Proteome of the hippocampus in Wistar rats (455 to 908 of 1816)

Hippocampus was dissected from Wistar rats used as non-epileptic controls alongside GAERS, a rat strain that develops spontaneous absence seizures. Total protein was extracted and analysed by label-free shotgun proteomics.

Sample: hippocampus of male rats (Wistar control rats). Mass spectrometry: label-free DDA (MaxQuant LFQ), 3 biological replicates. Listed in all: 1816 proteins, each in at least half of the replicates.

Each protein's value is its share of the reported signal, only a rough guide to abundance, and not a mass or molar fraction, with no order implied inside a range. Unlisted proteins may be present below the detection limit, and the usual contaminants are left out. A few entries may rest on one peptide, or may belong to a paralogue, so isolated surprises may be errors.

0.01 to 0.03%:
  A0A0G2K1L8
  A0A140TAA1
  A1i3
  Abi1
  Abr
  Acadl
  Acat2
  Aco1
  Acot9
  Acp1
  Acsbg1
  Acsl6
  Actn1
  Actn4
  Actr1b
  Add3
  Adh5/Adh7
  Akr7a2
  Alcam
  Aldh1l1
  Aldh7a1
  Aldh9a1
  Anp32a
  Anxa3
  Anxa6
  Ap1b1
  Ap3b1
  Ap3d1
  Apoe
  Arf5
  Arfgap1
  Arhgap1
  Arhgap23
  Arl3
  Arrb1
  Atic
  Atl1
  Atp5f1d
  Atp5mf
  Atp6ap2
  Atp6v0c
  Atp6v1d
  B0BN65
  B2RZA9
  Baiap2
  Bcas1
  Bcat1
  Bdh1
  Blmh
  Bpnt1
  Cadm2
  Cbr1
  Cct7
  Cdc42
  Cds2
  Clta
  Cmpk1
  Cndp2
  Cops4
  Coro1c
  Cox5b
  Cox7a2
  Cpe
  Cpne6
  Crip2
  Cstb
  Ctsd
  Cttn
  Cyb5b
  Cyb5r1
  Cyfip1
  D3ZZ21
  Dbnl
  Ddx1
  Ddx39b/Ddx39a
  Dlg2
  Dnaja2
  Dnajc5
  Dnm3
  Dpp3
  Eef1d
  Eef1g
  Efhd2
  Eif4a1
  Enoph1
  Epn1
  Ermn
  Esd
  Fahd2a
  Ganab
  Gdap1
  Gdap1l1
  Gng3
  Gpm6b
  Grb2
  Gria1
  Gsk3a
  Gsto1/Gsto2
  Gstz1
  H4c2
  Hagh
  Hapln1
  Hibadh
  Hk2/Hk3
  Hmgb1
  Hnrnpa1
  Hnrnpa3
  Hnrnpd
  Hnrnpk
  Hprt1
  Hsd17b10
  Iars2
  Idh2
  Impa1
  Impact
  Ipo7
  Itpa
  Kif5c
  Lancl2
  Lap3
  Lasp1
  Lgi1
  Lin7a
  Lsamp
  Lta4h
  Ly6h
  Map1lc3a
  Map1lc3b
  Mapk3
  Mcu
  Me1
  Mgll
  Mgst3
  Micos10
  Mink1
  Mt-nd5
  Mtch2
  Mthfd1
  Myl6
  Nap1l1
  Nars1
  Ncald
  Ncan
  Ndrg4
  Ndufa12
  Ndufa13
  Ndufa2
  Ndufa5
  Ndufa6
  Ndufa7
  Ndufa8
  Ndufb11
  Ndufb8
  Ndufb9
  Ndufs5
  Ndufs6
  Nebl
  Nefl
  Nfasc
  Nnt
  Nt5dc3
  Nutf2
  Ogdhl
  Ola1
  Opcml
  P4hb
  Pabpc1
  Pafah1b1
  Pak1
  Pak3
  Pc
  Pde2a
  Pdhx
  Pdia6
  Pgm2l1
  Phf24
  Phyhipl
  Pip4k2b
  Pip5k1c
  Ppa1
  Ppm1e
  Ppp1ca
  Ppp2r2a/Ppp2r2b
  Ppt1
  Prdx4
  Prps1
  Prxl2a
  Psma2
  Psma6
  Psma7
  Psmb3
  Psmc3
  Ptk2b
  Ptpa
  Pvalb
  Q5RJN0
  Rab1A
  Rab5b
  Rab5c
  Rack1
  Rala
  Ranbp1
  Rap2b
  Rasal1
  Reep5
  Rhoa
  Rhob
  Rhog
  Rnf14
  Rnpep
  Rogdi
  Rph3a
  Rpl23
  Rpl6
  Rpl7
  Rpl7a
  Rps11
  Rps3
  Rps3a
  Rps6
  Rps8
  Rufy3
  Sars1
  Scamp1
  Septin9
  Sfnl1
  Sfxn5
  Sgip1
  Sirpa
  Slc17a7
  Slc2a1
  Slc2a3
  Slc32a1
  Slc6a1
  Slc6a17
  Slc8a1
  St13
  Stmn1
  Stx12
  Stx1a
  Tf
  Tpp2
  Trim2
  Tst
  Twf1
  Twf2
  Txnl1
  Ube2d2/Ube2d3/Ube2d2b
  Uchl3
  Ugp2
  Uqcrq
  Usp14
  Vamp1
  Vapa
  Vapb
  Wars1
  Wbp2
  Wfs1

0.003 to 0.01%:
  6430548M08Rikl
  AABR07009572.1
  Abi2
  Acsf2
  Acyp2
  Adk
  Adsl
  Afdn
  Agap3
  Ahsa1
  Aifm1
  Ak5
  Aldh1b1
  Alg2
  Ank3
  Anlnl1
  Anxa11
  Ap2s1
  Arhgef2
  Ascc3
  Atp2b4
  Atp5if1
  Atp6v1g1
  Bcan
  Blvra
  C1qbp
  Cacng8
  Camk1d
  Camk2g
  Camkk1
  Capn2
  Cask
  Cd47
  Cdc37
  Cfl2
  Chchd3
  Cisd2
  Clasp2
  Clic4/Clic6
  Cops3
  Cox6a1
  Cplx1
  Cracdl
  Csnk2a1
  Csnk2b
  Ctnna2
  Ctnnb1
  Cuta
  Dctn3
  Ddah2
  Dlg4
  Dynll1
  Dynlrb1
  Eci1
  Eef1b2
  Ehd1/Ehd2
  Ephb1
  Erp29
  Etfa
  Etfb
  Ezr
  Fah
  Fbxo2
  Fis1
  Fkbp2
  Fkbp4
  Fn3krp
  Get3
  Gfap
  Glo1
  Glod4
  GLTP
  Gnaz
  Gnb5
  Gng5
  Gpd1l
  Gphn
  Gpr158
  Gps1
  Grhpr
  Gsr
  Gstm5
  Hacd3
  Hapln4
  Hars1
  Hepacam
  Hnrnpu
  Hsd17b4
  Hyou1
  I6L9G6
  Ina
  Itpka/Itpkb
  Itpr1
  Ivd
  Kif21b/Kif27
  Kif2a
  Klc1
  Kpna3
  L1cam
  Lrp1
  Lrpprc
  M0R776
  Mapk10
  Mpc2
  Mpst
  Mt-nd4
  Mthfd1l
  Mtmr1
  Naca
  Nans
  Ndrg3
  Ndufab1
  Ndufb5
  Ndufb7
  Ndufs8
  Necap1
  Nefm
  Nherf1
  Nipsnap2
  Nmt1
  Nsfl1c
  Nudc
  Ogt
  Pa2g4
  Pacs1
  Pck2
  Phyhip
  Plpbp
  Ppfia3
  Ppib
  Ppm1h
  Ppme1
  Ppp2r5e
  Prep
  Prepl
  Prkar2a
  Prkar2b
  Prkcsh
  Psma4
  Psmb1
  Psmc1
  Psmd1
  Psmd11
  Psmd2
  Psmd7
  Ptpn11
  Q5U2S7
  Q6AY58
  Rab3b
  Rapgef2
  Rnh1
  Rock2/Rock1
  Rpl10
  Rpl10a
  Rpl12
  Rpl13
  Rpl17
  Rpl24
  Rpl3
  Rpl4
  Rplp0
  Rplp1
  Rpn1
  Rps12
  Rps13
  Rps19
  Rps7
  Rpsa
  Ryr2
  Scg2
  Scn2a/Scn3a/Scn9a/…
  Sec23a
  Septin4
  Slc25a13
  Slc44a1
  Slc7a14
  Srcin1
  Srr
  Strap
  Stxbp5
  Sub1
  Syncrip
  Syngap1
  Tfg
  Tgfbr2
  Tmod2
  Tom1l2
  Tpd52
  Trap1
  Ttyh1
  Tuba8
  Uqcrh
  Vps26b
  Vps29
  Wasf1
  Xpnpep1